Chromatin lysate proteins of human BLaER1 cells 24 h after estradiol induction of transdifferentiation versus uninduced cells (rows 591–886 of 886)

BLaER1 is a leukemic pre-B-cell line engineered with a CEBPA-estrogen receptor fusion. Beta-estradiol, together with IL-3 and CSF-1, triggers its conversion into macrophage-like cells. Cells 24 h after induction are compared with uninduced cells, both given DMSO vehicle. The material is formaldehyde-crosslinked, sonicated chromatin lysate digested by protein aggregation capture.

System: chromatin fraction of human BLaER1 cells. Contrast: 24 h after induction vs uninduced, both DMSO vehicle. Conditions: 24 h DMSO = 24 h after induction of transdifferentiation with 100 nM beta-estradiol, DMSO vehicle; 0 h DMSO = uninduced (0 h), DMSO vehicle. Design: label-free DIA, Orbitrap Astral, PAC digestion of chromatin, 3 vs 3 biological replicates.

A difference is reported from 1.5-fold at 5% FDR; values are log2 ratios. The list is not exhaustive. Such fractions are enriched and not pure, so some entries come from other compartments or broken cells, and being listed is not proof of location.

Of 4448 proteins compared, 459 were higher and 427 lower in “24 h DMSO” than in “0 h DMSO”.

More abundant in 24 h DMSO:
LAMTOR1 (Ragulator complex protein LAMTOR1) [Q6IAA8]: +0.8, q=0.005; MYL6 (Myosin light polypeptide 6) [P60660]: +0.8, q=4e-05; ITSN2 (Intersectin-2) [Q9NZM3]: +0.8, q=0.02; GRB2 (Growth factor receptor-bound protein 2) [P62993]: +0.8, q=0.0004; ARHGEF6 (Rho guanine nucleotide exchange factor 6) [Q15052]: +0.8, q=0.003; FTO (Alpha-ketoglutarate-dependent dioxygenase FTO) [Q9C0B1]: +0.8, q=0.03; AFDN (Afadin) [P55196]: +0.8, q=0.006; LUZP1 (Leucine zipper protein 1) [Q86V48]: +0.8, q=0.01; PTGES3 (Prostaglandin E synthase 3) [Q15185]: +0.8, q=0.005; PURA (Transcriptional activator protein Pur-alpha) [Q00577]: +0.8, q=0.005; BAX (Apoptosis regulator BAX) [Q07812]: +0.8, q=0.001; TSNAX (Translin-associated protein X) [Q99598]: +0.8, q=0.001; TXNDC17 (Thioredoxin domain-containing protein 17) [Q9BRA2]: +0.8, q=0.0005; MRPL17 (Large ribosomal subunit protein bL17m) [Q9NRX2]: +0.8, q=0.003; NAGK (N-acetyl-D-glucosamine kinase) [Q9UJ70]: +0.8, q=0.008; HMGB2 (High mobility group protein B2) [P26583]: +0.8, q=6e-05; SMARCA2 (SWI/SNF-related matrix-associated actin-dependent regulator of chromatin subfamily A member 2) [P51531]: +0.8, q=0.002; DUT (Deoxyuridine 5'-triphosphate nucleotidohydrolase, mitochondrial) [P33316]: +0.8, q=0.0003; GPX1 (Glutathione peroxidase 1) [P07203]: +0.8, q=0.002; CORO1B (Coronin-1B) [Q9BR76]: +0.8, q=0.0008; PAXX (Protein PAXX) [Q9BUH6]: +0.8, q=0.03; DDB2 (DNA damage-binding protein 2) [Q92466]: +0.8, q=0.01; SNX12 (Sorting nexin-12) [Q9UMY4]: +0.8, q=0.02; MPG (DNA-3-methyladenine glycosylase) [P29372]: +0.8, q=0.002; LAMP1 (Lysosome-associated membrane glycoprotein 1) [P11279]: +0.8, q=0.01; FKBP1A (Peptidyl-prolyl cis-trans isomerase FKBP1A) [P62942]: +0.8, q=0.0001.
EZR (Ezrin) [P15311]: +0.8, q=0.0002; MED29 (Mediator of RNA polymerase II transcription subunit 29) [Q9NX70]: +0.8, q=0.04; PRKACA (cAMP-dependent protein kinase catalytic subunit alpha) [P17612]: +0.8, q=0.002; UCHL3 (Ubiquitin carboxyl-terminal hydrolase isozyme L3) [P15374]: +0.8, q=0.002; KIAA1143 (Uncharacterized protein KIAA1143) [Q96AT1]: +0.8, q=0.01; SET (Protein SET) [Q01105]: +0.8, q=0.0001; EEA1 (Early endosome antigen 1) [Q15075]: +0.8, q=0.003; ARPC5 (Actin-related protein 2/3 complex subunit 5) [O15511]: +0.8, q=0.0001; CHRAC1 (Chromatin accessibility complex protein 1) [Q9NRG0]: +0.8, q=0.0003; POR (NADPH--cytochrome P450 reductase) [P16435]: +0.8, q=0.002; PACSIN2 (Protein kinase C and casein kinase substrate in neurons protein 2) [Q9UNF0]: +0.8, q=0.0002; SPAG9 (C-Jun-amino-terminal kinase-interacting protein 4) [O60271]: +0.8, q=0.009; TAGLN2 (Transgelin-2) [P37802]: +0.8, q=0.0002; SMAP (Small acidic protein) [O00193]: +0.8, q=0.003; IQGAP2 (Ras GTPase-activating-like protein IQGAP2) [Q13576]: +0.8, q=0.0003; MAP2K1 (Dual specificity mitogen-activated protein kinase kinase 1) [Q02750]: +0.8, q=0.003; TMEM30A (Cell cycle control protein 50A) [Q9NV96]: +0.8, q=0.05; SCP2 (Sterol carrier protein 2) [P22307]: +0.8, q=0.0004; YWHAZ (14-3-3 protein zeta/delta) [P63104]: +0.8, q=0.0003; BIN1 (Myc box-dependent-interacting protein 1) [O00499]: +0.8, q=0.0007; MED10 (Mediator of RNA polymerase II transcription subunit 10) [Q9BTT4]: +0.8, q=0.02; ACTN4 (Alpha-actinin-4) [O43707]: +0.8, q=0.0002; YWHAE (14-3-3 protein epsilon) [P62258]: +0.8, q=0.0002; BLOC1S5 (Biogenesis of lysosome-related organelles complex 1 subunit 5) [Q8TDH9]: +0.8, q=0.02; SRP9 (Signal recognition particle 9 kDa protein) [P49458]: +0.8, q=0.0007; PYM1 (Partner of Y14 and mago) [Q9BRP8]: +0.8, q=0.009.
CISD2 (CDGSH iron-sulfur domain-containing protein 2) [Q8N5K1]: +0.8, q=0.001; UBQLN1 (Ubiquilin-1) [Q9UMX0]: +0.8, q=0.0003; NDUFA2 (NADH dehydrogenase [ubiquinone] 1 alpha subcomplex subunit 2) [O43678]: +0.8, q=0.0008; MYDGF (Myeloid-derived growth factor) [Q969H8]: +0.8, q=0.004; APMAP (Adipocyte plasma membrane-associated protein) [Q9HDC9]: +0.8, q=0.007; NUSAP1 (Nucleolar and spindle-associated protein 1) [Q9BXS6]: +0.8, q=0.03; PGM1 (Phosphoglucomutase-1) [P36871]: +0.7, q=0.008; CREB1 (Cyclic AMP-responsive element-binding protein 1) [P16220]: +0.7, q=0.0009; SNX18 (Sorting nexin-18) [Q96RF0]: +0.7, q=0.03; CCDC43 (Coiled-coil domain-containing protein 43) [Q96MW1]: +0.7, q=0.01; IMPA1 (Inositol monophosphatase 1) [P29218]: +0.7, q=0.002; UBA3 (NEDD8-activating enzyme E1 catalytic subunit) [Q8TBC4]: +0.7, q=0.03; WIPF1 (WAS/WASL-interacting protein family member 1) [O43516]: +0.7, q=0.02; PARK7 (Parkinson disease protein 7) [Q99497]: +0.7, q=0.0009; DCTN3 (Dynactin subunit 3) [O75935]: +0.7, q=0.002; FNBP4 (Formin-binding protein 4) [Q8N3X1]: +0.7, q=0.01; CASP3 (Caspase-3) [P42574]: +0.7, q=0.005; MTPN (Myotrophin) [P58546]: +0.7, q=0.0004; LSM1 (U6 snRNA-associated Sm-like protein LSm1) [O15116]: +0.7, q=0.009; ANXA5 (Annexin A5) [P08758]: +0.7, q=0.0005; MIX23 (Protein MIX23) [Q4VC31]: +0.7, q=0.003; TXNDC12 (Thioredoxin domain-containing protein 12) [O95881]: +0.7, q=0.004; PNP (Purine nucleoside phosphorylase) [P00491]: +0.7, q=0.001; RPS5 (Small ribosomal subunit protein uS7) [P46782]: +0.7, q=0.0003; CELF2 (CUGBP Elav-like family member 2) [O95319]: +0.7, q=0.0006; POLE4 (DNA polymerase epsilon subunit 4) [Q9NR33]: +0.7, q=0.03.
IST1 (IST1 homolog) [P53990]: +0.7, q=0.001; NUCB1 (Nucleobindin-1) [Q02818]: +0.7, q=0.03; CIRBP (Cold-inducible RNA-binding protein) [Q14011]: +0.7, q=0.009; ISOC1 (Isochorismatase domain-containing protein 1) [Q96CN7]: +0.7, q=0.01; PCNP (PEST proteolytic signal-containing nuclear protein) [Q8WW12]: +0.7, q=0.001; CYRIB (CYFIP-related Rac1 interactor B) [Q9NUQ9]: +0.7, q=0.0007; LNPEP (Leucyl-cystinyl aminopeptidase) [Q9UIQ6]: +0.7, q=0.03; CALU (Calumenin) [O43852]: +0.7, q=0.008; PABPN1 (Polyadenylate-binding protein 2) [Q86U42]: +0.7, q=0.0006; RTN3 (Reticulon-3) [O95197]: +0.7, q=0.002; POLR2H (DNA-directed RNA polymerases I, II, and III subunit RPABC3) [P52434]: +0.7, q=0.04; MRPL11 (Large ribosomal subunit protein uL11m) [Q9Y3B7]: +0.7, q=0.005; LETM1 (Mitochondrial proton/calcium exchanger protein) [O95202]: +0.7, q=0.04; GGA1 (ADP-ribosylation factor-binding protein GGA1) [Q9UJY5]: +0.7, q=0.03; PPP3R1 (Calcineurin subunit B type 1) [P63098]: +0.7, q=0.02; ARHGAP1 (Rho GTPase-activating protein 1) [Q07960]: +0.7, q=0.02; FKBP15 (FK506-binding protein 15) [Q5T1M5]: +0.7, q=0.04; PEBP1 (Phosphatidylethanolamine-binding protein 1) [P30086]: +0.7, q=0.0004; STK24 (Serine/threonine-protein kinase 24) [Q9Y6E0]: +0.7, q=0.0003; MDH1 (Malate dehydrogenase, cytoplasmic) [P40925]: +0.7, q=0.0004; GSS (Glutathione synthetase) [P48637]: +0.7, q=0.01; MYCBP (c-Myc-binding protein) [Q99417]: +0.7, q=0.003; HPRT1 (Hypoxanthine-guanine phosphoribosyltransferase) [P00492]: +0.7, q=0.002; SDHB (Succinate dehydrogenase [ubiquinone] iron-sulfur subunit, mitochondrial) [P21912]: +0.7, q=0.005; EPS15 (Epidermal growth factor receptor substrate 15) [P42566]: +0.7, q=0.004; CAPNS1 (Calpain small subunit 1) [P04632]: +0.7, q=0.001.
SAFB2 (Scaffold attachment factor B2) [Q14151]: +0.7, q=0.003; PGLS (6-phosphogluconolactonase) [O95336]: +0.7, q=0.002; HCLS1 (Hematopoietic lineage cell-specific protein) [P14317]: +0.7, q=0.0008; GORASP2 (Golgi reassembly-stacking protein 2) [Q9H8Y8]: +0.7, q=0.01; GSR (Glutathione reductase, mitochondrial) [P00390]: +0.7, q=0.0007; CBR1 (Carbonyl reductase [NADPH] 1) [P16152]: +0.7, q=0.03; ADD3 (Gamma-adducin) [Q9UEY8]: +0.7, q=0.002; TPM3 (Tropomyosin alpha-3 chain) [P06753]: +0.7, q=0.002; PPP4C (Serine/threonine-protein phosphatase 4 catalytic subunit) [P60510]: +0.7, q=0.007; UCHL1 (Ubiquitin carboxyl-terminal hydrolase isozyme L1) [P09936]: +0.7, q=0.0003; GGA3 (ADP-ribosylation factor-binding protein GGA3) [Q9NZ52]: +0.7, q=0.04; HSPD1 (60 kDa heat shock protein, mitochondrial) [P10809]: +0.7, q=0.0003; ZNF207 (BUB3-interacting and GLEBS motif-containing protein ZNF207) [O43670]: +0.7, q=0.001; UBE2J1 (Ubiquitin-conjugating enzyme E2 J1) [Q9Y385]: +0.7, q=0.04; ZNG1A (Zinc-regulated GTPase metalloprotein activator 1A) [Q9BRT8]: +0.7, q=0.02; PPIA (Peptidyl-prolyl cis-trans isomerase A) [P62937]: +0.7, q=0.0004; SSB (Lupus La protein) [P05455]: +0.7, q=0.001; ALDH9A1 (4-trimethylaminobutyraldehyde dehydrogenase) [P49189]: +0.7, q=0.002; ERP44 (Endoplasmic reticulum resident protein 44) [Q9BS26]: +0.7, q=0.002; IMPDH1 (Inosine-5'-monophosphate dehydrogenase 1) [P20839]: +0.7, q=0.007; ATP6V1G1 (V-type proton ATPase subunit G 1) [O75348]: +0.7, q=0.002; RANBP3 (Ran-binding protein 3) [Q9H6Z4]: +0.7, q=0.002; CANX (Calnexin) [P27824]: +0.7, q=0.001; ST13P5 (Putative protein FAM10A5) [Q8NFI4]: +0.7, q=0.0009; CAPZB (F-actin-capping protein subunit beta) [P47756]: +0.7, q=0.0004; PCMT1 (Protein-L-isoaspartate(D-aspartate) O-methyltransferase) [P22061]: +0.6, q=0.002.
BTF3L4 (Transcription factor BTF3 homolog 4) [Q96K17]: +0.6, q=0.02; DEK (Protein DEK) [P35659]: +0.6, q=0.0003; PRDX3 (Thioredoxin-dependent peroxide reductase, mitochondrial) [P30048]: +0.6, q=0.0003; DYNLRB1 (Dynein light chain roadblock-type 1) [Q9NP97]: +0.6, q=0.01; TMEM109 (Voltage-gated monoatomic cation channel TMEM109) [Q9BVC6]: +0.6, q=0.001; UBE2K (Ubiquitin-conjugating enzyme E2 K) [P61086]: +0.6, q=0.002; CD47 (Leukocyte surface antigen CD47) [Q08722]: +0.6, q=0.01; TXN (Thioredoxin) [P10599]: +0.6, q=0.004; F11R (Junctional adhesion molecule A) [Q9Y624]: +0.6, q=0.04; SAP30BP (SAP30-binding protein) [Q9UHR5]: +0.6, q=0.001; PML (Protein PML) [P29590]: +0.6, q=0.05; CPOX (Oxygen-dependent coproporphyrinogen-III oxidase, mitochondrial) [P36551]: +0.6, q=0.02; C1QBP (Complement component 1 Q subcomponent-binding protein, mitochondrial) [Q07021]: +0.6, q=0.005; UBXN7 (UBX domain-containing protein 7) [O94888]: +0.6, q=0.008; PSMA1 (Proteasome subunit alpha type-1) [P25786]: +0.6, q=0.0003; PPP1R7 (Protein phosphatase 1 regulatory subunit 7) [Q15435]: +0.6, q=0.01; SIPA1 (Signal-induced proliferation-associated protein 1) [Q96FS4]: +0.6, q=0.05; H1-10 (Histone H1.10) [Q92522]: +0.6, q=0.0006; CELF1 (CUGBP Elav-like family member 1) [Q92879]: +0.6, q=0.005; UBE2A (Ubiquitin-conjugating enzyme E2 A) [P49459]: +0.6, q=0.04; YWHAQ (14-3-3 protein theta) [P27348]: +0.6, q=0.001; ST13 (Hsc70-interacting protein) [P50502]: +0.6, q=0.002; BLOC1S1 (Biogenesis of lysosome-related organelles complex 1 subunit 1) [P78537]: +0.6, q=0.03; VCP (Transitional endoplasmic reticulum ATPase) [P55072]: +0.6, q=0.0003; PDCD10 (Programmed cell death protein 10) [Q9BUL8]: +0.6, q=0.002; FABP5 (Fatty acid-binding protein 5) [Q01469]: +0.6, q=0.0004.
CDV3 (Protein CDV3 homolog) [Q9UKY7]: +0.6, q=0.0008; CLTA (Clathrin light chain A) [P09496]: +0.6, q=0.0007; CSTF2T (Cleavage stimulation factor subunit 2 tau variant) [Q9H0L4]: +0.6, q=0.002; LSM5 (U6 snRNA-associated Sm-like protein LSm5) [Q9Y4Y9]: +0.6, q=0.03; DPY30 (Protein dpy-30 homolog) [Q9C005]: +0.6, q=0.02; FLNB (Filamin-B) [O75369]: +0.6, q=0.0009; DR1 (Protein Dr1) [Q01658]: +0.6, q=0.004; TSN (Translin) [Q15631]: +0.6, q=0.02; HSPA9 (Stress-70 protein, mitochondrial) [P38646]: +0.6, q=0.0005; HMGN5 (High mobility group nucleosome-binding domain-containing protein 5) [P82970]: +0.6, q=0.04; PRDX2 (Peroxiredoxin-2) [P32119]: +0.6, q=0.005; RPLP2 (Large ribosomal subunit protein P2) [P05387]: +0.6, q=0.0005; AAK1 (AP2-associated protein kinase 1) [Q2M2I8]: +0.6, q=0.03; TOMM20 (Mitochondrial import receptor subunit TOM20 homolog) [Q15388]: +0.6, q=0.03; CDC37 (Hsp90 co-chaperone Cdc37) [Q16543]: +0.6, q=0.005; NUP50 (Nuclear pore complex protein Nup50) [Q9UKX7]: +0.6, q=0.001; ATP1B3 (Sodium/potassium-transporting ATPase subunit beta-3) [P54709]: +0.6, q=0.003; RAP1GDS1 (Rap1 GTPase-GDP dissociation stimulator 1) [P52306]: +0.6, q=0.01; PEX14 (Peroxisomal membrane protein PEX14) [O75381]: +0.6, q=0.05; GLTP (Glycolipid transfer protein) [Q9NZD2]: +0.6, q=0.03; LGALS3BP (Galectin-3-binding protein) [Q08380]: +0.6, q=0.009; ERH (Enhancer of rudimentary homolog) [P84090]: +0.6, q=0.02.

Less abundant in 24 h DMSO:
DOCK2 (Dedicator of cytokinesis protein 2) [Q92608]: -0.7, q=0.0006; DNAJA3 (DnaJ homolog subfamily A member 3, mitochondrial) [Q96EY1]: -0.7, q=0.02; LANCL1 (Glutathione S-transferase LANCL1) [O43813]: -0.7, q=0.0009; WDR70 (WD repeat-containing protein 70) [Q9NW82]: -0.7, q=0.02; ELP2 (Elongator complex protein 2) [Q6IA86]: -0.7, q=0.02; NUP210 (Nuclear pore membrane glycoprotein 210) [Q8TEM1]: -0.7, q=0.002; GAR1 (H/ACA ribonucleoprotein complex subunit 1) [Q9NY12]: -0.7, q=0.04; APOBEC3F (DNA dC->dU-editing enzyme APOBEC-3F) [Q8IUX4]: -0.7, q=0.01; OSGEP (tRNA N6-adenosine threonylcarbamoyltransferase) [Q9NPF4]: -0.7, q=0.02; EIF2AK2 (Interferon-induced, double-stranded RNA-activated protein kinase) [P19525]: -0.7, q=0.004; UBTF (Nucleolar transcription factor 1) [P17480]: -0.7, q=0.0007; RASSF5 (Ras association domain-containing protein 5) [Q8WWW0]: -0.7, q=0.02.
DERL1 (Derlin-1) [Q9BUN8]: -0.7, q=0.05; NUBP2 (Cytosolic Fe-S cluster assembly factor NUBP2) [Q9Y5Y2]: -0.7, q=0.04; CMAS (N-acylneuraminate cytidylyltransferase) [Q8NFW8]: -0.7, q=0.05; AQR (RNA helicase aquarius) [O60306]: -0.7, q=0.003; MRPL16 (Large ribosomal subunit protein uL16m) [Q9NX20]: -0.7, q=0.03; TRIP13 (Pachytene checkpoint protein 2 homolog) [Q15645]: -0.7, q=0.01; RPL32 (Large ribosomal subunit protein eL32) [P62910]: -0.7, q=0.003; POLR1B (DNA-directed RNA polymerase I subunit RPA2) [Q9H9Y6]: -0.7, q=0.05; NOSIP (Nitric oxide synthase-interacting protein) [Q9Y314]: -0.7, q=0.004; TARS2 (Threonine--tRNA ligase, mitochondrial) [Q9BW92]: -0.7, q=0.05; HACD3 (Very-long-chain (3R)-3-hydroxyacyl-CoA dehydratase 3) [Q9P035]: -0.7, q=0.04; GEMIN5 (Gem-associated protein 5) [Q8TEQ6]: -0.7, q=0.003.
PRKAG1 (5'-AMP-activated protein kinase subunit gamma-1) [P54619]: -0.7, q=0.01; AARSD1 (Alanyl-tRNA editing protein Aarsd1) [Q9BTE6]: -0.7, q=0.009; TRMT1 (tRNA (guanine(26)-N(2))-dimethyltransferase) [Q9NXH9]: -0.7, q=0.006; EMC1 (ER membrane protein complex subunit 1) [Q8N766]: -0.7, q=0.02; SMAP1 (Stromal membrane-associated protein 1) [Q8IYB5]: -0.7, q=0.01; MCM4 (DNA replication licensing factor MCM4) [P33991]: -0.7, q=0.002; MYO18A (Unconventional myosin-XVIIIa) [Q92614]: -0.7, q=0.0006; WDR18 (WD repeat-containing protein 18) [Q9BV38]: -0.7, q=0.003; CLUH (Clustered mitochondria protein homolog) [O75153]: -0.7, q=0.0008; RAB34 (Ras-related protein Rab-34) [Q9BZG1]: -0.7, q=0.02; SCCPDH (Saccharopine dehydrogenase-like oxidoreductase) [Q8NBX0]: -0.7, q=0.002; RRP12 (RRP12-like protein) [Q5JTH9]: -0.7, q=0.008.
COPG2 (Coatomer subunit gamma-2) [Q9UBF2]: -0.7, q=0.03; SRPK1 (SRSF protein kinase 1) [Q96SB4]: -0.7, q=0.003; NUP35 (Nucleoporin NUP35) [Q8NFH5]: -0.7, q=0.01; NUP37 (Nucleoporin Nup37) [Q8NFH4]: -0.7, q=0.02; ACACA (Acetyl-CoA carboxylase 1) [Q13085]: -0.7, q=0.006; HDLBP (Vigilin) [Q00341]: -0.7, q=0.002; ELP3 (Elongator complex protein 3) [Q9H9T3]: -0.7, q=0.03; TBC1D5 (TBC1 domain family member 5) [Q92609]: -0.7, q=0.03; GFPT1 (Glutamine--fructose-6-phosphate aminotransferase [isomerizing] 1) [Q06210]: -0.7, q=0.006; DDX24 (ATP-dependent RNA helicase DDX24) [Q9GZR7]: -0.7, q=0.01; SDAD1 (Protein SDA1 homolog) [Q9NVU7]: -0.7, q=0.02; ABCE1 (ATP-binding cassette sub-family E member 1) [P61221]: -0.7, q=0.001.
SBNO1 (Protein strawberry notch homolog 1) [A3KN83]: -0.7, q=0.01; ERGIC1 (Endoplasmic reticulum-Golgi intermediate compartment protein 1) [Q969X5]: -0.7, q=0.002; SEC61A1 (Protein transport protein Sec61 subunit alpha isoform 1) [P61619]: -0.7, q=0.002; TMCO1 (Calcium load-activated calcium channel) [Q9UM00]: -0.7, q=0.03; MRPL44 (Large ribosomal subunit protein mL44) [Q9H9J2]: -0.7, q=0.04; CDC23 (Cell division cycle protein 23 homolog) [Q9UJX2]: -0.7, q=0.03; CISD1 (CDGSH iron-sulfur domain-containing protein 1) [Q9NZ45]: -0.7, q=0.05; PLS3 (Plastin-3) [P13797]: -0.7, q=0.0004; PFKM (ATP-dependent 6-phosphofructokinase, muscle type) [P08237]: -0.7, q=0.004; SEH1L (Nucleoporin SEH1) [Q96EE3]: -0.7, q=0.04; QTRT2 (Queuine tRNA-ribosyltransferase accessory subunit 2) [Q9H974]: -0.7, q=0.04; RPL34 (Large ribosomal subunit protein eL34) [P49207]: -0.7, q=0.0006.
STK39 (STE20/SPS1-related proline-alanine-rich protein kinase) [Q9UEW8]: -0.7, q=0.03; RPL7A (Large ribosomal subunit protein eL8) [P62424]: -0.7, q=0.0003; AKAP17A (A-kinase anchor protein 17A) [Q02040]: -0.7, q=0.007; BTK (Tyrosine-protein kinase BTK) [Q06187]: -0.7, q=0.003; PES1 (Pescadillo homolog) [O00541]: -0.7, q=0.008; PHB2 (Prohibitin-2) [Q99623]: -0.6, q=0.0007; CDC123 (Translation initiation factor eIF2 assembly protein) [O75794]: -0.6, q=0.04; NCKAP1L (Nck-associated protein 1-like) [P55160]: -0.6, q=0.01; LPCAT1 (Lysophosphatidylcholine acyltransferase 1) [Q8NF37]: -0.6, q=0.04; SMYD3 (Histone-lysine N-methyltransferase SMYD3) [Q9H7B4]: -0.6, q=0.02; TBC1D15 (TBC1 domain family member 15) [Q8TC07]: -0.6, q=0.04; MRPL19 (Large ribosomal subunit protein bL19m) [P49406]: -0.6, q=0.003.
VPS18 (Vacuolar protein sorting-associated protein 18 homolog) [Q9P253]: -0.6, q=0.05; NPM3 (Nucleoplasmin-3) [O75607]: -0.6, q=0.01; FAM91A1 (Protein FAM91A1) [Q658Y4]: -0.6, q=0.04; TCF25 (Ribosome quality control complex subunit TCF25) [Q9BQ70]: -0.6, q=0.03; XAB2 (Pre-mRNA-splicing factor SYF1) [Q9HCS7]: -0.6, q=0.004; TECR (Very-long-chain enoyl-CoA reductase) [Q9NZ01]: -0.6, q=0.03; EPRS1 (Bifunctional glutamate/proline--tRNA ligase) [P07814]: -0.6, q=0.0006; PHC2 (Polyhomeotic-like protein 2) [Q8IXK0]: -0.6, q=0.03; UXT (Protein UXT) [Q9UBK9]: -0.6, q=0.04; LARS1 (Leucine--tRNA ligase, cytoplasmic) [Q9P2J5]: -0.6, q=0.0004; LARS2 (Leucine--tRNA ligase, mitochondrial) [Q15031]: -0.6, q=0.03; NUP93 (Nuclear pore complex protein Nup93) [Q8N1F7]: -0.6, q=0.002.
FARSB (Phenylalanine--tRNA ligase beta subunit) [Q9NSD9]: -0.6, q=0.0005; RAP1A (Ras-related protein Rap-1A) [P62834]: -0.6, q=0.003; RPL8 (Large ribosomal subunit protein uL2) [P62917]: -0.6, q=0.003; RPL36 (Large ribosomal subunit protein eL36) [Q9Y3U8]: -0.6, q=0.004; AP3M1 (AP-3 complex subunit mu-1) [Q9Y2T2]: -0.6, q=0.005; STEEP1 (STING ER exit protein) [Q9H5V9]: -0.6, q=0.04; EEFSEC (Selenocysteine-specific elongation factor) [P57772]: -0.6, q=0.03; DHX29 (ATP-dependent RNA helicase DHX29) [Q7Z478]: -0.6, q=0.02; RPL14 (Large ribosomal subunit protein eL14) [P50914]: -0.6, q=0.003; WRNIP1 (ATPase WRNIP1) [Q96S55]: -0.6, q=0.05; RPS27 (Small ribosomal subunit protein eS27) [P42677]: -0.6, q=0.0003; ELP1 (Elongator complex protein 1) [O95163]: -0.6, q=0.02.
RPL35A (Large ribosomal subunit protein eL33) [P18077]: -0.6, q=0.003; SPTBN2 (Spectrin beta chain, non-erythrocytic 2) [O15020]: -0.6, q=0.007; FDFT1 (Squalene synthase) [P37268]: -0.6, q=0.009; DARS1 (Aspartate--tRNA ligase, cytoplasmic) [P14868]: -0.6, q=0.002; SLC25A11 (Mitochondrial 2-oxoglutarate/malate carrier protein) [Q02978]: -0.6, q=0.02; SMU1 (WD40 repeat-containing protein SMU1) [Q2TAY7]: -0.6, q=0.002; GTPBP1 (GTP-binding protein 1) [O00178]: -0.6, q=0.01; NAA25 (N-alpha-acetyltransferase 25, NatB auxiliary subunit) [Q14CX7]: -0.6, q=0.04; MCM2 (DNA replication licensing factor MCM2) [P49736]: -0.6, q=0.002; UBE2S (Ubiquitin-conjugating enzyme E2 S) [Q16763]: -0.6, q=0.02; MRPL37 (Large ribosomal subunit protein mL37) [Q9BZE1]: -0.6, q=0.04; UGDH (UDP-glucose 6-dehydrogenase) [O60701]: -0.6, q=0.02.
PDXDC1 (Pyridoxal-dependent decarboxylase domain-containing protein 1) [Q6P996]: -0.6, q=0.02; RPS26 (Small ribosomal subunit protein eS26) [P62854]: -0.6, q=0.002; NOP16 (Nucleolar protein 16) [Q9Y3C1]: -0.6, q=0.02; RPL3 (Large ribosomal subunit protein uL3) [P39023]: -0.6, q=0.0002; EIF3E (Eukaryotic translation initiation factor 3 subunit E) [P60228]: -0.6, q=0.001; RPS9 (Small ribosomal subunit protein uS4) [P46781]: -0.6, q=0.0004; YARS2 (Tyrosine--tRNA ligase, mitochondrial) [Q9Y2Z4]: -0.6, q=0.02; CTPS1 (CTP synthase 1) [P17812]: -0.6, q=0.006; PSD3 (PH and SEC7 domain-containing protein 3) [Q9NYI0]: -0.6, q=0.05; GOPC (Golgi-associated PDZ and coiled-coil motif-containing protein) [Q9HD26]: -0.6, q=0.01.